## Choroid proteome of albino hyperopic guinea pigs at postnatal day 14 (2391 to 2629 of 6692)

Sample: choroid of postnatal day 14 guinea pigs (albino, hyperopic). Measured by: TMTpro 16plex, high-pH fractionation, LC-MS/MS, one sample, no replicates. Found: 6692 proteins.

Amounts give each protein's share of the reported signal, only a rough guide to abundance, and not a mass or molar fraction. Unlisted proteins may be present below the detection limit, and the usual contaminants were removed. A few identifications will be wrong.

{"gene": "LARP7", "protein id": "H0VK34", "protein": "Uncharacterized protein", "abundance (ppm)": 110}
{"gene": "CDC42EP4", "protein id": "A0A286XYX9", "protein": "CRIB domain-containing protein", "abundance (ppm)": 110}
{"gene": "GAR1", "protein id": "A0A286XPM9", "protein": "H/ACA ribonucleoprotein complex subunit", "abundance (ppm)": 110}
{"gene": "PSMB7", "protein id": "H0VAZ7", "protein": "Proteasome subunit beta", "abundance (ppm)": 110}
{"gene": "Tbce", "protein id": "H0VQG3", "protein": "CAP-Gly domain-containing protein", "abundance (ppm)": 110}
{"gene": "Ndufb11", "protein id": "G4WF77", "protein": "Mitochondrial NADH dehydrogenase [ubiquinone] 1 beta subcomplex subunit 11 isoform 2", "abundance (ppm)": 110}
{"gene": "Tmed5", "protein id": "A0A286XW32", "protein": "GOLD domain-containing protein", "abundance (ppm)": 110}
{"gene": "TBXAS1", "protein id": "H0UT36", "protein": "Uncharacterized protein", "abundance (ppm)": 110}
{"gene": "S100A13", "protein id": "H0V6D6", "protein": "S_100 domain-containing protein", "abundance (ppm)": 110}
{"gene": "PPIG", "protein id": "A0A286XCM6", "protein": "PPIase cyclophilin-type domain-containing protein", "abundance (ppm)": 110}
{"gene": "NPEPL1", "protein id": "H0VE88", "protein": "CYTOSOL_AP domain-containing protein", "abundance (ppm)": 110}
{"gene": "PALMD", "protein id": "H0VVA3", "protein": "Uncharacterized protein", "abundance (ppm)": 110}
{"gene": "MYRIP", "protein id": "H0UUS9", "protein": "RabBD domain-containing protein", "abundance (ppm)": 110}
{"gene": "SMAP2", "protein id": "H0VJE5", "protein": "Arf-GAP domain-containing protein", "abundance (ppm)": 110}
{"gene": "GRPEL1", "protein id": "A0A286X9H5", "protein": "GrpE protein homolog", "abundance (ppm)": 110}
{"gene": "TBC1D1", "protein id": "H0VP51", "protein": "Uncharacterized protein", "abundance (ppm)": 110}
{"gene": "CPM", "protein id": "H0V2X2", "protein": "Uncharacterized protein", "abundance (ppm)": 110}
{"gene": "CIRBP", "protein id": "H0VVN6", "protein": "RRM domain-containing protein", "abundance (ppm)": 110}
{"gene": "PDE6B", "protein id": "H0W2R8", "protein": "Phosphodiesterase", "abundance (ppm)": 110}
{"gene": "Atp5mg", "protein id": "A0A286Y1T7", "protein": "ATP synthase subunit", "abundance (ppm)": 110}
{"gene": "UBXN1", "protein id": "H0V3W0", "protein": "Uncharacterized protein", "abundance (ppm)": 110}
{"gene": "GM2A", "protein id": "A0A286XHH2", "protein": "ML domain-containing protein", "abundance (ppm)": 110}
{"gene": "FLT1", "protein id": "H0VNJ4", "protein": "Uncharacterized protein", "abundance (ppm)": 110}
{"gene": "PEX19", "protein id": "A0A286XA84", "protein": "Uncharacterized protein", "abundance (ppm)": 110}
{"gene": "SARDH", "protein id": "H0VL05", "protein": "Uncharacterized protein", "abundance (ppm)": 110}
{"gene": "PHF5A", "protein id": "A0A286XNX6", "protein": "Uncharacterized protein", "abundance (ppm)": 110}
{"gene": "PVALB", "protein id": "H0W915", "protein": "Parvalbumin alpha", "abundance (ppm)": 110}
{"gene": "TRAPPC6B", "protein id": "H0VDD7", "protein": "Uncharacterized protein", "abundance (ppm)": 110}
{"gene": "DLGAP4", "protein id": "A0A286XX80", "protein": "Uncharacterized protein", "abundance (ppm)": 110}
{"gene": "PNPT1", "protein id": "H0VI82", "protein": "S1 motif domain-containing protein", "abundance (ppm)": 110}
{"gene": "PDS5A", "protein id": "H0VJG7", "protein": "Uncharacterized protein", "abundance (ppm)": 110}
{"gene": "PLXDC2", "protein id": "A0A286Y0Z0", "protein": "PSI domain-containing protein", "abundance (ppm)": 110}
{"gene": "THOC2", "protein id": "A0A286XM60", "protein": "Uncharacterized protein", "abundance (ppm)": 110}
{"gene": "C8B", "protein id": "H0VKX9", "protein": "MACPF domain-containing protein", "abundance (ppm)": 110}
{"gene": "SCN7A", "protein id": "H0VQI0", "protein": "Sodium channel protein", "abundance (ppm)": 110}
{"gene": "QKI", "protein id": "H0V0U4", "protein": "QKI, KH domain containing RNA binding", "abundance (ppm)": 110}
{"gene": "SNCA", "protein id": "H0VPZ2", "protein": "Alpha-synuclein", "abundance (ppm)": 110}
{"gene": "ALYREF", "protein id": "H0VPC7", "protein": "RRM domain-containing protein", "abundance (ppm)": 110}
{"gene": "GYG1", "protein id": "H0UWB0", "protein": "Uncharacterized protein", "abundance (ppm)": 110}
{"gene": "CSPG5", "protein id": "H0VG88", "protein": "Uncharacterized protein", "abundance (ppm)": 110}
{"gene": "LRBA", "protein id": "H0VBT5", "protein": "Uncharacterized protein", "abundance (ppm)": 110}
{"gene": "Rad50", "protein id": "H0UY19", "protein": "Zinc-hook domain-containing protein", "abundance (ppm)": 110}
{"gene": "TSC22D2", "protein id": "A0A286Y2P5", "protein": "Uncharacterized protein", "abundance (ppm)": 110}
{"gene": "SNX17", "protein id": "H0VAS9", "protein": "Uncharacterized protein", "abundance (ppm)": 110}
{"gene": "LOC100714780", "protein id": "A0A286XCA8", "protein": "Ig-like domain-containing protein", "abundance (ppm)": 110}
{"gene": "XAB2", "protein id": "H0VE99", "protein": "Uncharacterized protein", "abundance (ppm)": 110}
{"gene": "TRIP12", "protein id": "H0VBB8", "protein": "Thyroid hormone receptor interactor 12", "abundance (ppm)": 110}
{"gene": "CTSA", "protein id": "H0VMB1", "protein": "Carboxypeptidase", "abundance (ppm)": 110}
{"gene": "ATXN3", "protein id": "H0VHY0", "protein": "Josephin domain-containing protein", "abundance (ppm)": 110}
{"gene": "SKIV2L", "protein id": "H0UVX8", "protein": "SKI2 subunit of superkiller complex", "abundance (ppm)": 110}
{"gene": "FSTL1", "protein id": "A0A286XYC7", "protein": "Uncharacterized protein", "abundance (ppm)": 110}
{"gene": "RANBP3", "protein id": "A0A286XGR7", "protein": "RanBD1 domain-containing protein", "abundance (ppm)": 110}
{"gene": "VAV2", "protein id": "A0A286XAT4", "protein": "Uncharacterized protein", "abundance (ppm)": 110}
{"gene": "EFR3A", "protein id": "A0A286XZP8", "protein": "Uncharacterized protein", "abundance (ppm)": 110}
{"gene": "EIF2B4", "protein id": "H0VAT2", "protein": "Uncharacterized protein", "abundance (ppm)": 110}
{"gene": "SYAP1", "protein id": "A0A286Y3G4", "protein": "BSD domain-containing protein", "abundance (ppm)": 110}
{"gene": "WDR81", "protein id": "H0VKJ6", "protein": "Uncharacterized protein", "abundance (ppm)": 110}
{"gene": "CD151", "protein id": "H0V6H3", "protein": "Tetraspanin", "abundance (ppm)": 110}
{"gene": "NR2F2", "protein id": "A0A286XI75", "protein": "Uncharacterized protein", "abundance (ppm)": 110}
{"gene": "OPLAH", "protein id": "H0VIY9", "protein": "Uncharacterized protein", "abundance (ppm)": 110}
{"gene": "BPGM", "protein id": "H0UTW8", "protein": "Phosphoglycerate mutase", "abundance (ppm)": 110}
{"gene": "Crybb1", "protein id": "A7L5B2", "protein": "BetaB1-crystallin", "abundance (ppm)": 110}
{"gene": "DCAF7", "protein id": "A0A286XE78", "protein": "WD_REPEATS_REGION domain-containing protein", "abundance (ppm)": 110}
{"gene": "LDB3", "protein id": "A0A286Y4P8", "protein": "Uncharacterized protein", "abundance (ppm)": 110}
{"gene": "Pcnp", "protein id": "A0A286XBH7", "protein": "Uncharacterized protein", "abundance (ppm)": 110}
{"gene": "AFP", "protein id": "H0VLI4", "protein": "Alpha fetoprotein", "abundance (ppm)": 110}
{"gene": "KIF3B", "protein id": "H0VUW1", "protein": "Kinesin-like protein", "abundance (ppm)": 110}
{"gene": "DIP2B", "protein id": "H0VKV4", "protein": "Disco interacting protein 2 homolog B", "abundance (ppm)": 110}
{"gene": "SUGT1", "protein id": "H0V0Q6", "protein": "Uncharacterized protein", "abundance (ppm)": 110}
{"gene": "PDLIM3", "protein id": "A0A286XCD7", "protein": "Uncharacterized protein", "abundance (ppm)": 110}
{"gene": "A0A286XJA4", "protein id": "A0A286XJA4", "protein": "Ig-like domain-containing protein", "abundance (ppm)": 110}
{"gene": "ITGA8", "protein id": "H0VFB8", "protein": "Integrin_alpha2 domain-containing protein", "abundance (ppm)": 110}
{"gene": "A0A286XAU1", "protein id": "A0A286XAU1", "protein": "Ig-like domain-containing protein", "abundance (ppm)": 110}
{"gene": "ZC3HAV1", "protein id": "H0VAQ6", "protein": "Uncharacterized protein", "abundance (ppm)": 110}
{"gene": "NUP62", "protein id": "A0A286Y5X0", "protein": "Nsp1_C domain-containing protein", "abundance (ppm)": 110}
{"gene": "FARP2", "protein id": "H0VNH6", "protein": "Uncharacterized protein", "abundance (ppm)": 110}
{"gene": "MRTFB", "protein id": "H0VGQ2", "protein": "SAP domain-containing protein", "abundance (ppm)": 110}
{"gene": "LOC100713853", "protein id": "H0W507", "protein": "Heterochromatin protein 1-binding protein 3", "abundance (ppm)": 110}
{"gene": "PFDN2", "protein id": "A0A286Y0R6", "protein": "Uncharacterized protein", "abundance (ppm)": 110}
{"gene": "COX6C", "protein id": "H0VR28", "protein": "COX6C domain-containing protein", "abundance (ppm)": 110}
{"gene": "PHYH", "protein id": "H0VAF9", "protein": "Uncharacterized protein", "abundance (ppm)": 110}
{"gene": "U2AF1", "protein id": "H0V472", "protein": "Uncharacterized protein", "abundance (ppm)": 110}
{"gene": "NFKB2", "protein id": "H0V433", "protein": "Uncharacterized protein", "abundance (ppm)": 110}
{"gene": "COL4A1", "protein id": "H0VVV4", "protein": "Collagen IV NC1 domain-containing protein", "abundance (ppm)": 110}
{"gene": "SETD3", "protein id": "H0VXF7", "protein": "SET domain-containing protein", "abundance (ppm)": 110}
{"gene": "FAM162A", "protein id": "H0V643", "protein": "Uncharacterized protein", "abundance (ppm)": 110}
{"gene": "PACSIN3", "protein id": "H0VNJ3", "protein": "Uncharacterized protein", "abundance (ppm)": 110}
{"gene": "CAMK2G", "protein id": "H0UV10", "protein": "Calcium/calmodulin dependent protein kinase II gamma", "abundance (ppm)": 110}
{"gene": "SMARCA2", "protein id": "A0A286XME8", "protein": "Uncharacterized protein", "abundance (ppm)": 100}
{"gene": "Myh4", "protein id": "A0A286XR88", "protein": "Uncharacterized protein", "abundance (ppm)": 100}
{"gene": "CZIB", "protein id": "H0VJC2", "protein": "Uncharacterized protein", "abundance (ppm)": 100}
{"gene": "XPO5", "protein id": "H0VFP3", "protein": "Exportin 5", "abundance (ppm)": 100}
{"gene": "GSDMD", "protein id": "H0UT21", "protein": "Uncharacterized protein", "abundance (ppm)": 100}
{"gene": "AFM", "protein id": "H0VRQ1", "protein": "Uncharacterized protein", "abundance (ppm)": 100}
{"gene": "MOB2", "protein id": "A0A286Y476", "protein": "Uncharacterized protein", "abundance (ppm)": 100}
{"gene": "LOC100735288", "protein id": "H0VDY1", "protein": "Ribosomal protein L36a", "abundance (ppm)": 100}
{"gene": "Rpl35a", "protein id": "H0VTD8", "protein": "Uncharacterized protein", "abundance (ppm)": 100}
{"gene": "DNAJB4", "protein id": "H0VH54", "protein": "J domain-containing protein", "abundance (ppm)": 100}
{"gene": "Wbp11", "protein id": "H0V4Z6", "protein": "Uncharacterized protein", "abundance (ppm)": 100}
{"gene": "WDR91", "protein id": "H0VS86", "protein": "Uncharacterized protein", "abundance (ppm)": 100}
{"gene": "DNAJC7", "protein id": "H0W0L8", "protein": "Uncharacterized protein", "abundance (ppm)": 100}
{"gene": "SMARCC1", "protein id": "H0VG91", "protein": "Uncharacterized protein", "abundance (ppm)": 100}
{"gene": "BICD2", "protein id": "H0VAM5", "protein": "Uncharacterized protein", "abundance (ppm)": 100}
{"gene": "CSNK2A2", "protein id": "H0VCD1", "protein": "Protein kinase domain-containing protein", "abundance (ppm)": 100}
{"gene": "EEFSEC", "protein id": "H0W1S3", "protein": "Tr-type G domain-containing protein", "abundance (ppm)": 100}
{"gene": "Snrpd3", "protein id": "A0A286XHT2", "protein": "Small nuclear ribonucleoprotein Sm D3", "abundance (ppm)": 100}
{"gene": "AGPAT1", "protein id": "A0A286XGS7", "protein": "1-acyl-sn-glycerol-3-phosphate acyltransferase", "abundance (ppm)": 100}
{"gene": "PROCR", "protein id": "H0V524", "protein": "MHC_I-like_Ag-recog domain-containing protein", "abundance (ppm)": 100}
{"gene": "G3BP1", "protein id": "H0V880", "protein": "Uncharacterized protein", "abundance (ppm)": 100}
{"gene": "CD82", "protein id": "H0W0Q9", "protein": "Tetraspanin", "abundance (ppm)": 100}
{"gene": "PPA2", "protein id": "H0VLZ8", "protein": "Uncharacterized protein", "abundance (ppm)": 100}
{"gene": "Ptgds", "protein id": "A0A286XM65", "protein": "Lipocln_cytosolic_FA-bd_dom domain-containing protein", "abundance (ppm)": 100}
{"gene": "STRIP1", "protein id": "H0VM73", "protein": "Uncharacterized protein", "abundance (ppm)": 100}
{"gene": "H0VEH1", "protein id": "H0VEH1", "protein": "NIPSNAP domain-containing protein", "abundance (ppm)": 100}
{"gene": "Dtd1", "protein id": "H0UYI6", "protein": "D-aminoacyl-tRNA deacylase", "abundance (ppm)": 100}
{"gene": "PDHX", "protein id": "H0V027", "protein": "Dihydrolipoamide acetyltransferase component of pyruvate dehydrogenase complex", "abundance (ppm)": 100}
{"gene": "ZNF207", "protein id": "A0A286X7C2", "protein": "Uncharacterized protein", "abundance (ppm)": 100}
{"gene": "Plpp3", "protein id": "H0WCA0", "protein": "acidPPc domain-containing protein", "abundance (ppm)": 100}
{"gene": "TIMP3", "protein id": "A0A286XFC8", "protein": "NTR domain-containing protein", "abundance (ppm)": 100}
{"gene": "STAB1", "protein id": "H0W1C8", "protein": "Uncharacterized protein", "abundance (ppm)": 100}
{"gene": "OSBPL9", "protein id": "A0A286Y4K7", "protein": "Oxysterol-binding protein", "abundance (ppm)": 100}
{"gene": "ACP2", "protein id": "H0VNJ6", "protein": "Uncharacterized protein", "abundance (ppm)": 100}
{"gene": "CD9", "protein id": "A0A286XXW3", "protein": "Tetraspanin", "abundance (ppm)": 100}
{"gene": "RABL6", "protein id": "A0A286XYD9", "protein": "Uncharacterized protein", "abundance (ppm)": 100}
{"gene": "CLEC14A", "protein id": "H0W0W1", "protein": "C-type lectin domain-containing protein", "abundance (ppm)": 100}
{"gene": "CARS", "protein id": "H0V4M6", "protein": "tRNA-synt_1e domain-containing protein", "abundance (ppm)": 100}
{"gene": "RBP4", "protein id": "H0UXT9", "protein": "Apolipoprotein D", "abundance (ppm)": 100}
{"gene": "HMGCL", "protein id": "H0VCT8", "protein": "Pyruvate carboxyltransferase domain-containing protein", "abundance (ppm)": 100}
{"gene": "COMT", "protein id": "A0A286XRD6", "protein": "Uncharacterized protein", "abundance (ppm)": 100}
{"gene": "EPS8", "protein id": "A0A286XEH4", "protein": "SH3 domain-containing protein", "abundance (ppm)": 100}
{"gene": "FGD5", "protein id": "H0VN35", "protein": "Uncharacterized protein", "abundance (ppm)": 100}
{"gene": "SLC12A9", "protein id": "H0UWW8", "protein": "Uncharacterized protein", "abundance (ppm)": 100}
{"gene": "XRN2", "protein id": "H0VEJ7", "protein": "5'-3' exoribonuclease", "abundance (ppm)": 100}
{"gene": "PLD3", "protein id": "H0VEW5", "protein": "Uncharacterized protein", "abundance (ppm)": 100}
{"gene": "ARFGAP3", "protein id": "H0W0F6", "protein": "Arf-GAP domain-containing protein", "abundance (ppm)": 100}
{"gene": "SYNJ1", "protein id": "A0A286X8A8", "protein": "Uncharacterized protein", "abundance (ppm)": 100}
{"gene": "GMPR", "protein id": "H0VKD1", "protein": "GMP reductase", "abundance (ppm)": 100}
{"gene": "PPIL1", "protein id": "A0A286XZW1", "protein": "Peptidyl-prolyl cis-trans isomerase", "abundance (ppm)": 100}
{"gene": "Banf1", "protein id": "A0A286XZA5", "protein": "Uncharacterized protein", "abundance (ppm)": 100}
{"gene": "GSTZ1", "protein id": "H0UWL2", "protein": "Uncharacterized protein", "abundance (ppm)": 100}
{"gene": "CLIC5", "protein id": "A0A286XSY8", "protein": "Chloride intracellular channel protein", "abundance (ppm)": 100}
{"gene": "CD99L2", "protein id": "A0A286XDN1", "protein": "Uncharacterized protein", "abundance (ppm)": 100}
{"gene": "PSMD7", "protein id": "H0VIF0", "protein": "MPN domain-containing protein", "abundance (ppm)": 100}
{"gene": "SEL1L", "protein id": "A0A286Y4P1", "protein": "Fibronectin type-II domain-containing protein", "abundance (ppm)": 100}
{"gene": "SRSF6", "protein id": "H0VJX8", "protein": "RRM domain-containing protein", "abundance (ppm)": 100}
{"gene": "Sec14l2", "protein id": "H0VRE0", "protein": "Uncharacterized protein", "abundance (ppm)": 100}
{"gene": "ITGA9", "protein id": "H0VRI5", "protein": "Integrin_alpha2 domain-containing protein", "abundance (ppm)": 100}
{"gene": "CADM2", "protein id": "A0A286XF77", "protein": "Uncharacterized protein", "abundance (ppm)": 100}
{"gene": "SLTM", "protein id": "H0W4A1", "protein": "SAFB like transcription modulator", "abundance (ppm)": 100}
{"gene": "ADPGK", "protein id": "A0A286XDN8", "protein": "Uncharacterized protein", "abundance (ppm)": 100}
{"gene": "MECR", "protein id": "A0A286XTE7", "protein": "PKS_ER domain-containing protein", "abundance (ppm)": 100}
{"gene": "USP8", "protein id": "H0UY01", "protein": "Uncharacterized protein", "abundance (ppm)": 100}
{"gene": "Ndufa7", "protein id": "H0UXL5", "protein": "Uncharacterized protein", "abundance (ppm)": 100}
{"gene": "Atl2", "protein id": "H0VP37", "protein": "GB1/RHD3-type G domain-containing protein", "abundance (ppm)": 100}
{"gene": "Cma1", "protein id": "H0VLD0", "protein": "Peptidase S1 domain-containing protein", "abundance (ppm)": 100}
{"gene": "PACSIN1", "protein id": "A0A286XNL5", "protein": "Uncharacterized protein", "abundance (ppm)": 100}
{"gene": "SYMPK", "protein id": "H0VGW0", "protein": "Uncharacterized protein", "abundance (ppm)": 100}
{"gene": "LYPLA1", "protein id": "H0W3N2", "protein": "Abhydrolase_2 domain-containing protein", "abundance (ppm)": 100}
{"gene": "PRCP", "protein id": "A0A286XWA1", "protein": "Uncharacterized protein", "abundance (ppm)": 100}
{"gene": "P4HA2", "protein id": "H0VCB0", "protein": "Uncharacterized protein", "abundance (ppm)": 100}
{"gene": "GNB5", "protein id": "H0VNY0", "protein": "WD_REPEATS_REGION domain-containing protein", "abundance (ppm)": 100}
{"gene": "Rmdn1", "protein id": "H0VQY8", "protein": "Uncharacterized protein", "abundance (ppm)": 100}
{"gene": "ATP8", "protein id": "A0A0B5CWX1", "protein": "ATP synthase protein 8", "abundance (ppm)": 100}
{"gene": "ELMO1", "protein id": "H0V667", "protein": "ELMO domain-containing protein", "abundance (ppm)": 100}
{"gene": "SEC24A", "protein id": "H0VRP0", "protein": "Uncharacterized protein", "abundance (ppm)": 100}
{"gene": "SLC25A22", "protein id": "H0UWE9", "protein": "Uncharacterized protein", "abundance (ppm)": 100}
{"gene": "CNPY4", "protein id": "H0V4R1", "protein": "DUF3456 domain-containing protein", "abundance (ppm)": 100}
{"gene": "DNAJA3", "protein id": "H0VCK7", "protein": "Uncharacterized protein", "abundance (ppm)": 100}
{"gene": "ISLR", "protein id": "H0W6M2", "protein": "Ig-like domain-containing protein", "abundance (ppm)": 100}
{"gene": "GPLD1", "protein id": "H0UXF4", "protein": "Zn_dep_PLPC domain-containing protein", "abundance (ppm)": 100}
{"gene": "APLP2", "protein id": "H0VL16", "protein": "Amyloid beta precursor like protein 2", "abundance (ppm)": 100}
{"gene": "KPNA1", "protein id": "H0VB68", "protein": "Importin subunit alpha", "abundance (ppm)": 100}
{"gene": "FRMD8", "protein id": "H0VGE3", "protein": "FERM domain-containing protein", "abundance (ppm)": 100}
{"gene": "SCYL1", "protein id": "H0VP26", "protein": "Protein kinase domain-containing protein", "abundance (ppm)": 100}
{"gene": "Dcun1d1", "protein id": "H0W1T5", "protein": "DCN1-like protein", "abundance (ppm)": 100}
{"gene": "GOLGA5", "protein id": "H0UVL9", "protein": "Uncharacterized protein", "abundance (ppm)": 100}
{"gene": "SSR1", "protein id": "A0A286XN67", "protein": "Uncharacterized protein", "abundance (ppm)": 100}
{"gene": "RAB23", "protein id": "A0A286XJB2", "protein": "Uncharacterized protein", "abundance (ppm)": 100}
{"gene": "DHRS7B", "protein id": "A0A286X9J5", "protein": "Uncharacterized protein", "abundance (ppm)": 99}
{"gene": "MCU", "protein id": "A0A286XMC5", "protein": "MCU domain-containing protein", "abundance (ppm)": 99}
{"gene": "DCLK1", "protein id": "H0V4I3", "protein": "Uncharacterized protein", "abundance (ppm)": 99}
{"gene": "SAFB2", "protein id": "H0VJ28", "protein": "Uncharacterized protein", "abundance (ppm)": 99}
{"gene": "VAMP7", "protein id": "H0W3G2", "protein": "Uncharacterized protein", "abundance (ppm)": 99}
{"gene": "SPECC1", "protein id": "A0A286Y1E1", "protein": "Calponin-homology (CH) domain-containing protein", "abundance (ppm)": 99}
{"gene": "APIP", "protein id": "H0V025", "protein": "Methylthioribulose-1-phosphate dehydratase", "abundance (ppm)": 99}
{"gene": "SF3A2", "protein id": "A0A286XXY9", "protein": "Matrin-type domain-containing protein", "abundance (ppm)": 99}
{"gene": "SDF4", "protein id": "H0VJS0", "protein": "Uncharacterized protein", "abundance (ppm)": 99}
{"gene": "HECTD1", "protein id": "A0A286XH24", "protein": "HECT domain E3 ubiquitin protein ligase 1", "abundance (ppm)": 99}
{"gene": "CPSF1", "protein id": "H0VJ73", "protein": "CPSF_A domain-containing protein", "abundance (ppm)": 99}
{"gene": "DNAJC9", "protein id": "H0VUP1", "protein": "J domain-containing protein", "abundance (ppm)": 99}
{"gene": "Vps33a", "protein id": "H0VDU1", "protein": "Uncharacterized protein", "abundance (ppm)": 99}
{"gene": "Q9ESL2", "protein id": "Q9ESL2", "protein": "Acyl-CoA synthetase 5", "abundance (ppm)": 98}
{"gene": "Dhfr", "protein id": "H0VYF1", "protein": "DHFR domain-containing protein", "abundance (ppm)": 98}
{"gene": "PEF1", "protein id": "H0V9F8", "protein": "Uncharacterized protein", "abundance (ppm)": 98}
{"gene": "Crygs", "protein id": "Q06EY1", "protein": "GammaS-crystallin", "abundance (ppm)": 98}
{"gene": "TUSC3", "protein id": "A0A286XTZ8", "protein": "Tumor suppressor candidate 3", "abundance (ppm)": 98}
{"gene": "MAP7D1", "protein id": "H0UU67", "protein": "Uncharacterized protein", "abundance (ppm)": 98}
{"gene": "LOC100714630", "protein id": "A0A286XB91", "protein": "GB1/RHD3-type G domain-containing protein", "abundance (ppm)": 98}
{"gene": "CACNA2D2", "protein id": "H0W7I3", "protein": "Calcium voltage-gated channel auxiliary subunit alpha2delta 2", "abundance (ppm)": 98}
{"gene": "WDR82", "protein id": "H0VH22", "protein": "WD_REPEATS_REGION domain-containing protein", "abundance (ppm)": 98}
{"gene": "TMX4", "protein id": "H0UTY8", "protein": "Thioredoxin domain-containing protein", "abundance (ppm)": 98}
{"gene": "ADPRHL2", "protein id": "A0A286XZV3", "protein": "ADP-ribosylhydrolase ARH3", "abundance (ppm)": 98}
{"gene": "EIF2AK2", "protein id": "H0VKW6", "protein": "Interferon-induced double-stranded RNA-activated protein kinase", "abundance (ppm)": 97}
{"gene": "RAB1B", "protein id": "H0VS12", "protein": "Uncharacterized protein", "abundance (ppm)": 97}
{"gene": "SCARA5", "protein id": "H0VY91", "protein": "Scavenger receptor class A member 5", "abundance (ppm)": 97}
{"gene": "SSR4", "protein id": "H0V8V2", "protein": "Uncharacterized protein", "abundance (ppm)": 97}
{"gene": "ADRM1", "protein id": "A0A286XYW8", "protein": "RPN13_C domain-containing protein", "abundance (ppm)": 97}
{"gene": "CC2D1A", "protein id": "H0V2P2", "protein": "Uncharacterized protein", "abundance (ppm)": 97}
{"gene": "FMOD", "protein id": "A0A286X7T9", "protein": "LRRNT domain-containing protein", "abundance (ppm)": 97}
{"gene": "Zc3h11a", "protein id": "A0A286X843", "protein": "Uncharacterized protein", "abundance (ppm)": 97}
{"gene": "SCAMP4", "protein id": "H0W5L6", "protein": "Secretory carrier-associated membrane protein", "abundance (ppm)": 97}
{"gene": "AKT2", "protein id": "A0A286Y1G4", "protein": "Non-specific serine/threonine protein kinase", "abundance (ppm)": 97}
{"gene": "MAP3K5", "protein id": "H0V2Q4", "protein": "Protein kinase domain-containing protein", "abundance (ppm)": 97}
{"gene": "CCS", "protein id": "H0VN65", "protein": "HMA domain-containing protein", "abundance (ppm)": 97}
{"gene": "PLA2R1", "protein id": "H0VC96", "protein": "Uncharacterized protein", "abundance (ppm)": 97}
{"gene": "EGF", "protein id": "A0A286XZ34", "protein": "Uncharacterized protein", "abundance (ppm)": 97}
{"gene": "RPIA", "protein id": "H0VFB7", "protein": "Uncharacterized protein", "abundance (ppm)": 96}
{"gene": "CLASP1", "protein id": "A0A286X9M4", "protein": "Cytoplasmic linker associated protein 1", "abundance (ppm)": 96}
{"gene": "Specc1l", "protein id": "A0A286XGC8", "protein": "Calponin-homology (CH) domain-containing protein", "abundance (ppm)": 96}
{"gene": "MMP14", "protein id": "H0W4K4", "protein": "ZnMc domain-containing protein", "abundance (ppm)": 96}
{"gene": "COMMD4", "protein id": "H0V6U8", "protein": "COMM domain-containing protein", "abundance (ppm)": 96}
{"gene": "GLB1", "protein id": "H0V396", "protein": "Galactosidase beta 1", "abundance (ppm)": 96}
{"gene": "SNU13", "protein id": "A0A286XIG1", "protein": "Ribonucloprotein", "abundance (ppm)": 96}
{"gene": "RNF20", "protein id": "H0VMI5", "protein": "E3 ubiquitin protein ligase", "abundance (ppm)": 96}
{"gene": "Sarnp", "protein id": "H0VJX3", "protein": "SAP domain-containing protein", "abundance (ppm)": 96}
{"gene": "DPP9", "protein id": "H0WCC0", "protein": "Uncharacterized protein", "abundance (ppm)": 96}
{"gene": "MAIP1", "protein id": "H0V1Q2", "protein": "Uncharacterized protein", "abundance (ppm)": 96}
{"gene": "FCGRT", "protein id": "A0A286XB38", "protein": "Ig-like domain-containing protein", "abundance (ppm)": 96}
{"gene": "SRPRB", "protein id": "A0A286XJD3", "protein": "Uncharacterized protein", "abundance (ppm)": 96}
{"gene": "ASAP1", "protein id": "A0A286Y4D5", "protein": "Uncharacterized protein", "abundance (ppm)": 96}
{"gene": "LOC106024995", "protein id": "A0A286Y5N8", "protein": "Peptidase S1 domain-containing protein", "abundance (ppm)": 96}
{"gene": "CCDC124", "protein id": "H0VY33", "protein": "Uncharacterized protein", "abundance (ppm)": 96}
{"gene": "ATP6AP1", "protein id": "H0V6R2", "protein": "Uncharacterized protein", "abundance (ppm)": 96}
{"gene": "ICAM2", "protein id": "A0A286XES7", "protein": "ICAM_N domain-containing protein", "abundance (ppm)": 95}
{"gene": "C12orf10", "protein id": "H0VX42", "protein": "MYG1 exonuclease", "abundance (ppm)": 95}
{"gene": "DHRS1", "protein id": "H0VQY2", "protein": "Uncharacterized protein", "abundance (ppm)": 95}
{"gene": "FAM169A", "protein id": "H0W6C9", "protein": "Uncharacterized protein", "abundance (ppm)": 95}
{"gene": "SIL1", "protein id": "H0VQN5", "protein": "Fes1 domain-containing protein", "abundance (ppm)": 95}
{"gene": "CHERP", "protein id": "H0W2J8", "protein": "Uncharacterized protein", "abundance (ppm)": 95}